== APZ42_019186, Glycerol-3-phosphate dehydrogenase, Daphnia magna ==

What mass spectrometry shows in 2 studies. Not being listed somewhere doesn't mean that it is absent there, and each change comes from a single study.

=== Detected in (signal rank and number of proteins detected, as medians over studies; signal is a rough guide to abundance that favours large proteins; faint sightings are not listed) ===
• whole organism: no. 230 of 2300 (1 study)
• whole body: no. 480 of 4400 (1 study)
• gut: no. 1800 of 5000 (1 study)